**Human MIA PaCa-2 pancreatic cancer cells: proteome change after the LAT1 inhibitor JPH203 [1-191 of 383]**

LAT1 (SLC7A5), paired with the heavy chain SLC3A2, imports leucine and other large neutral amino acids, and many tumours, including pancreatic cancer, rely on it. JPH203 is a selective LAT1 inhibitor. Here pancreatic cancer cells treated with JPH203 were compared with untreated cells.

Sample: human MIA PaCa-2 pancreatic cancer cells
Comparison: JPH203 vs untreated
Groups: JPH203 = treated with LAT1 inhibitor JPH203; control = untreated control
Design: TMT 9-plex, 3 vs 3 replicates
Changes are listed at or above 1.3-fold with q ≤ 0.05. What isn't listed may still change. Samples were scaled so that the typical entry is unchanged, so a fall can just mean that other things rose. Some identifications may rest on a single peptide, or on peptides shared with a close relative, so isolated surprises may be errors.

Of 6065 proteins compared, 137 were higher and 246 lower in “JPH203” than in “control”.

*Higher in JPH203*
gene,protein,fold change,consistent replicates,q
TRIB3,Tribbles homolog 3,2.6-fold,3/3,0.0003
SESN2,Sestrin-2,2-fold,3/3,0.007
SLC43A2,Large neutral amino acids transporter small subunit 4,1.9-fold,3/3,0.003
CENATAC,Centrosomal AT-AC splicing factor,1.8-fold,3/3,0.006
SLC7A11,Cystine/glutamate transporter,1.8-fold,3/3,0.001
NIBAN1,Protein Niban 1,1.8-fold,3/3,0.006
APOD,Apolipoprotein D,1.7-fold,3/3,0.001
SLC7A5,Large neutral amino acids transporter small subunit 1,1.7-fold,3/3,0.0003
JUNB,Transcription factor JunB,1.7-fold,3/3,0.002
TXNIP,Thioredoxin-interacting protein,1.7-fold,3/3,0.004
VGF,Neurosecretory protein VGF,1.6-fold,3/3,0.0009
MRM1,"rRNA methyltransferase 1, mitochondrial",1.6-fold,3/3,0.03
SLC43A1,Large neutral amino acids transporter small subunit 3,1.6-fold,3/3,0.004
SLC3A2,Amino acid transporter heavy chain SLC3A2,1.6-fold,3/3,8e-05
SLC1A4,Neutral amino acid transporter A,1.6-fold,3/3,0.0005
FOSL2,Fos-related antigen 2,1.6-fold,3/3,0.0004
PTP4A1,Protein tyrosine phosphatase type IVA 1,1.5-fold,3/3,0.0006
CENPA,Histone H3-like centromeric protein A,1.5-fold,3/3,0.01
NDUFB9,NADH dehydrogenase [ubiquinone] 1 beta subcomplex subunit 9,1.5-fold,3/3,0.01
NSA2,Ribosome biogenesis protein NSA2 homolog,1.5-fold,3/3,0.0001
JUN,Transcription factor Jun,1.5-fold,3/3,0.002
PCK2,"Phosphoenolpyruvate carboxykinase [GTP], mitochondrial",1.5-fold,3/3,0.0004
COX19,Cytochrome c oxidase assembly protein COX19,1.5-fold,3/3,0.0003
CLCN6,H(+)/Cl(-) exchange transporter 6,1.5-fold,3/3,0.02
POGLUT2,Protein O-glucosyltransferase 2,1.5-fold,3/3,0.03
ECI1,"Enoyl-CoA delta isomerase 1, mitochondrial",1.5-fold,3/3,0.0008
NARS2,Asparaginyl-tRNA synthetase,1.5-fold,3/3,0.001
RPUSD3,Mitochondrial mRNA pseudouridine synthase RPUSD3,1.5-fold,3/3,0.002
SGPL1,Sphingosine-1-phosphate lyase 1,1.4-fold,3/3,0.0002
DMAC2L,"ATP synthase subunit s, mitochondrial",1.4-fold,3/3,0.003
LIMA1,LIM domain and actin-binding protein 1,1.4-fold,3/3,0.003
NOP56,Nucleolar protein 56,1.4-fold,3/3,0.0003
SSBP1,"Single-stranded DNA-binding protein, mitochondrial",1.4-fold,3/3,0.0004
TAP1,Antigen peptide transporter 1,1.4-fold,3/3,0.01
EPHA2,Ephrin type-A receptor 2,1.4-fold,3/3,0.0004
NCR3LG1,Natural cytotoxicity triggering receptor 3 ligand 1,1.4-fold,3/3,0.01
CEBPB,CCAAT/enhancer-binding protein beta,1.4-fold,3/3,0.003
UGT2B17,UDP-glucuronosyltransferase 2B17,1.4-fold,3/3,0.001
SLC7A1,High affinity cationic amino acid transporter 1,1.4-fold,3/3,0.0001
H1-0,Histone H1.0,1.4-fold,3/3,0.0007
MT-ATP6,ATP synthase F(0) complex subunit a,1.4-fold,3/3,0.004
RCN1,Reticulocalbin-1,1.4-fold,3/3,0.0006
FBLL1,RNA 2'-O-methyltransferase FBLL1,1.4-fold,3/3,0.01
ZNF768,Zinc finger protein 768,1.4-fold,3/3,0.005
CCDC71L,Coiled-coil domain-containing protein 71L,1.4-fold,3/3,0.0004
OXLD1,Oxidoreductase-like domain-containing protein 1,1.4-fold,3/3,0.01
CCDC90B,"Coiled-coil domain-containing protein 90B, mitochondrial",1.4-fold,3/3,0.0008
ZFPL1,Zinc finger protein-like 1,1.4-fold,3/3,0.004
PLTP,Phospholipid transfer protein,1.4-fold,3/3,0.01
SUMF2,Inactive C-alpha-formylglycine-generating enzyme 2,1.4-fold,3/3,0.0004
TRPC1,Short transient receptor potential channel 1,1.4-fold,3/3,0.02
LMBRD2,G-protein coupled receptor-associated protein LMBRD2,1.4-fold,3/3,0.04
ZBTB21,Zinc finger and BTB domain-containing protein 21,1.4-fold,3/3,0.04
HSPA5,Endoplasmic reticulum chaperone BiP,1.4-fold,3/3,0.0002
SPRY4,Protein sprouty homolog 4,1.4-fold,3/3,0.0004
CORO7,Coronin-7,1.4-fold,3/3,0.0008
TMEM161B,Transmembrane protein 161B,1.4-fold,3/3,0.004
HYOU1,Hypoxia up-regulated protein 1,1.4-fold,3/3,0.0003
EPC1,Enhancer of polycomb homolog 1,1.4-fold,3/3,0.02
DPYSL5,Dihydropyrimidinase-related protein 5,1.4-fold,3/3,0.001
UQCRB,Cytochrome b-c1 complex subunit 7,1.4-fold,3/3,0.003
ITGA3,Integrin alpha-3,1.4-fold,3/3,0.0002
ITGB1,Integrin beta-1,1.4-fold,3/3,0.0003
GANAB,Neutral alpha-glucosidase AB,1.4-fold,3/3,0.002
CCDC59,Thyroid transcription factor 1-associated protein 26,1.4-fold,3/3,0.002
MTHFD2,"Bifunctional methylenetetrahydrofolate dehydrogenase/cyclohydrolase, mitochondrial",1.4-fold,3/3,0.0004
RALY,RNA-binding protein Raly,1.4-fold,3/3,0.03
NOP58,Nucleolar protein 58,1.4-fold,3/3,0.0006
PNPLA8,Calcium-independent phospholipase A2-gamma,1.4-fold,3/3,0.01
GAS6,Growth arrest-specific protein 6,1.4-fold,3/3,0.03
SURF6,Surfeit locus protein 6,1.4-fold,3/3,0.0004
DHRS7,Dehydrogenase/reductase SDR family member 7,1.4-fold,3/3,0.01
MIA2,Melanoma inhibitory activity protein 2,1.4-fold,3/3,0.0006
TIMM9,Mitochondrial import inner membrane translocase subunit Tim9,1.4-fold,3/3,0.0007
SEC61A1,Protein transport protein Sec61 subunit alpha isoform 1,1.4-fold,3/3,0.005
ZNF280C,Zinc finger protein 280C,1.3-fold,3/3,0.002
SNU13,NHP2-like protein 1,1.3-fold,3/3,0.001
GAR1,H/ACA ribonucleoprotein complex subunit 1,1.3-fold,3/3,0.0003
UTP11,Probable U3 small nucleolar RNA-associated protein 11,1.3-fold,3/3,0.0004
YIPF6,Protein YIPF6,1.3-fold,3/3,0.02
RSL1D1,Ribosomal L1 domain-containing protein 1,1.3-fold,3/3,0.0002
GPT2,Alanine aminotransferase 2,1.3-fold,3/3,0.002
RSL24D1,Probable ribosome biogenesis protein RLP24,1.3-fold,3/3,0.0004
ZRSR2,U2 small nuclear ribonucleoprotein auxiliary factor 35 kDa subunit-related protein 2,1.3-fold,3/3,0.04
FDX2,"Ferredoxin-2, mitochondrial",1.3-fold,3/3,0.006
LONP1,"Lon protease homolog, mitochondrial",1.3-fold,3/3,0.0003
ITPRIP,"Inositol 1,4,5-trisphosphate receptor-interacting protein",1.3-fold,3/3,0.005
DNAJC19,Mitochondrial import inner membrane translocase subunit TIM14,1.3-fold,3/3,0.002
ZKSCAN1,Zinc finger protein with KRAB and SCAN domains 1,1.3-fold,3/3,0.02
PPOX,Protoporphyrinogen oxidase,1.3-fold,3/3,0.03
CHTOP,Chromatin target of PRMT1 protein,1.3-fold,3/3,0.0002
GNL2,Nucleolar GTP-binding protein 2,1.3-fold,3/3,0.0002
RDH13,Retinol dehydrogenase 13,1.3-fold,3/3,0.005
RRP1,Ribosomal RNA processing protein 1 homolog A,1.3-fold,3/3,0.0003
SLC38A1,Sodium-coupled neutral amino acid symporter 1,1.3-fold,3/3,0.002

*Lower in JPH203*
gene name,name,fold change,consistent replicates,q
MAGED1,Melanoma-associated antigen D1,2.7-fold,3/3,0.002
MT2A,Metallothionein-2,2.7-fold,3/3,0.0004
AFAP1L2,Actin filament-associated protein 1-like 2,2.6-fold,3/3,0.01
CDC20,Cell division cycle protein 20 homolog,2.5-fold,3/3,0.0001
sp_UBE2C_HUMAN_,,2.5-fold,3/3,4e-05
CDKN3,Cyclin-dependent kinase inhibitor 3,2.3-fold,3/3,0.0005
MT1E,Metallothionein-1E,2.2-fold,3/3,0.0009
BUB1,Mitotic checkpoint serine/threonine-protein kinase BUB1,2.2-fold,3/3,0.0009
CKS1B,Cyclin-dependent kinases regulatory subunit 1,2.2-fold,3/3,0.0007
H3-4,Histone H3.1t,2.1-fold,3/3,0.01
HOXB7,Homeobox protein Hox-B7,2.1-fold,3/3,0.008
TK1,"Thymidine kinase, cytosolic",2.1-fold,3/3,6e-05
KIF20A,Kinesin-like protein KIF20A,2.1-fold,3/3,9e-05
ORC6,Origin recognition complex subunit 6,2.1-fold,3/3,0.0003
RRM2,Ribonucleoside-diphosphate reductase subunit M2,2-fold,3/3,5e-05
DNA2,DNA replication ATP-dependent helicase/nuclease DNA2,2-fold,3/3,0.008
PTTG1,Securin,2-fold,3/3,0.007
MIEF2,Mitochondrial dynamics protein MID49,1.9-fold,3/3,0.0001
UBE2T,Ubiquitin-conjugating enzyme E2 T,1.9-fold,3/3,0.0006
CCNB1,G2/mitotic-specific cyclin-B1,1.9-fold,3/3,4e-05
GTSE1,G2 and S phase-expressed protein 1,1.9-fold,3/3,0.003
KIAA1143,Uncharacterized protein KIAA1143,1.9-fold,3/3,0.003
PCLAF,PCNA-associated factor,1.9-fold,3/3,0.001
TYMS,Thymidylate synthase,1.9-fold,3/3,6e-05
MTFR1,Mitochondrial fission regulator 1,1.9-fold,3/3,0.03
RNF25,E3 ubiquitin-protein ligase RNF25,1.9-fold,3/3,0.05
PLK1,Serine/threonine-protein kinase PLK1,1.8-fold,3/3,0.001
AURKA,Aurora kinase A,1.8-fold,3/3,0.0007
NDC80,Kinetochore protein NDC80 homolog,1.8-fold,3/3,6e-05
CCDC77,Coiled-coil domain-containing protein 77,1.8-fold,3/3,0.004
DLGAP5,Disks large-associated protein 5,1.8-fold,3/3,0.0001
NUF2,Kinetochore protein Nuf2,1.8-fold,3/3,5e-05
SPAG5,Sperm-associated antigen 5,1.8-fold,3/3,0.0004
SAPCD2,Suppressor APC domain-containing protein 2,1.8-fold,3/3,0.02
RBP7,Retinoid-binding protein 7,1.8-fold,3/3,0.003
TMA7,Translation machinery-associated protein 7,1.8-fold,3/3,0.0002
sp_CASB_BOVIN_,,1.7-fold,3/3,0.006
KRBA1,Protein KRBA1,1.7-fold,3/3,0.008
EIF4EBP2,Eukaryotic translation initiation factor 4E-binding protein 2,1.7-fold,3/3,0.004
PANK1,Pantothenate kinase 1,1.7-fold,3/3,0.004
MASTL,Serine/threonine-protein kinase greatwall,1.7-fold,3/3,0.0006
ANLN,Anillin,1.7-fold,3/3,4e-05
TCF25,Ribosome quality control complex subunit TCF25,1.7-fold,3/3,0.001
PTMA,Prothymosin alpha,1.7-fold,3/3,0.008
GMNN,Geminin,1.7-fold,3/3,0.004
NLRP5,"NACHT, LRR and PYD domains-containing protein 5",1.7-fold,3/3,0.002
CEP55,Centrosomal protein of 55 kDa,1.7-fold,3/3,0.0003
KPNA2,Importin subunit alpha-1,1.7-fold,3/3,5e-05
MRFAP1,MORF4 family-associated protein 1,1.7-fold,3/3,0.006
MT1A,Metallothionein-1A,1.7-fold,3/3,0.002
POU6F2,"POU domain, class 6, transcription factor 2",1.7-fold,3/3,0.02
HELLS,Lymphoid-specific helicase,1.7-fold,3/3,9e-05
BUB1B,Mitotic checkpoint serine/threonine-protein kinase BUB1 beta,1.7-fold,3/3,0.0004
CDC25C,M-phase inducer phosphatase 3,1.7-fold,3/3,0.002
HSBP1,Heat shock factor-binding protein 1,1.6-fold,3/3,0.002
FAM83D,Protein FAM83D,1.6-fold,3/3,0.0002
KIF11,Kinesin-like protein KIF11,1.6-fold,3/3,4e-05
TUBAL3,Tubulin alpha chain-like 3,1.6-fold,3/3,0.002
CDCA2,Cell division cycle-associated protein 2,1.6-fold,3/3,0.0003
TCF3,Transcription factor E2-alpha,1.6-fold,3/3,0.003
SLBP,Histone RNA hairpin-binding protein,1.6-fold,3/3,0.005
CHKA,Choline kinase alpha,1.6-fold,3/3,0.0009
ZWINT,Outer kinetochore KNL1 complex subunit ZWINT,1.6-fold,3/3,0.002
KIF2C,Kinesin-like protein KIF2C,1.6-fold,3/3,0.0001
RPAP2,Putative RNA polymerase II subunit B1 CTD phosphatase RPAP2,1.6-fold,3/3,0.03
TMSB4X,Thymosin beta-4,1.6-fold,3/3,0.001
TRAFD1,TRAF-type zinc finger domain-containing protein 1,1.6-fold,3/3,0.0007
TSR3,18S rRNA aminocarboxypropyltransferase,1.6-fold,3/3,0.005
SSBP3,Single-stranded DNA-binding protein 3,1.6-fold,3/3,0.01
BTBD2,BTB/POZ domain-containing protein 2,1.6-fold,3/3,0.01
FANCI,Fanconi anemia group I protein,1.6-fold,3/3,0.0003
NRGN,Neurogranin,1.6-fold,3/3,0.01
LIX1L,LIX1-like protein,1.6-fold,3/3,0.0009
OIP5,Protein Mis18-beta,1.6-fold,3/3,0.03
SH3BP5L,SH3 domain-binding protein 5-like,1.6-fold,3/3,0.02
SPAG1,Sperm-associated antigen 1,1.6-fold,3/3,0.009
CCNA2,Cyclin-A2,1.6-fold,3/3,0.001
SHCBP1,SHC SH2 domain-binding protein 1,1.6-fold,3/3,0.0004
KIF15,Kinesin-like protein KIF15,1.6-fold,3/3,0.05
TACC3,Transforming acidic coiled-coil-containing protein 3,1.6-fold,3/3,0.0002
UHRF1,E3 ubiquitin-protein ligase UHRF1,1.6-fold,3/3,0.0003
WNK2,Serine/threonine-protein kinase WNK2,1.6-fold,3/3,0.02
NCAPG2,Condensin-2 complex subunit G2,1.6-fold,3/3,0.002
CEP85,Centrosomal protein of 85 kDa,1.5-fold,3/3,0.005
WDR11,WD repeat-containing protein 11,1.5-fold,3/3,0.002
CDK1,Cyclin-dependent kinase 1,1.5-fold,3/3,6e-05
PPIA,Peptidyl-prolyl cis-trans isomerase A,1.5-fold,3/3,0.004
TOP2A,DNA topoisomerase 2-alpha,1.5-fold,3/3,5e-05
CDK4,Cyclin-dependent kinase 4,1.5-fold,3/3,0.0007
HMCES,Abasic site processing protein HMCES,1.5-fold,3/3,9e-05
PBK,Lymphokine-activated killer T-cell-originated protein kinase,1.5-fold,3/3,5e-05
RTF2,Replication termination factor 2,1.5-fold,3/3,0.0008
ACD,Adrenocortical dysplasia protein homolog,1.5-fold,3/3,0.009
UCK2,Uridine-cytidine kinase 2,1.5-fold,3/3,0.001
COMMD9,COMM domain-containing protein 9,1.5-fold,3/3,0.04
ATP8B2,Phospholipid-transporting ATPase ID,1.5-fold,3/3,0.04

Among the increases are proteins of the integrated stress response to amino acid shortage, such as TRIB3 and sestrin-2. Several amino acid transporters also rise, including SLC7A11, SLC43A1/2, SLC1A4, and LAT1 itself with its partner SLC3A2. Many of the decreases are proteins of mitosis and DNA synthesis, such as CDC20, UBE2C, BUB1, PLK1, cyclin B1, RRM2, TK1 and thymidylate synthase, which points to slower proliferation.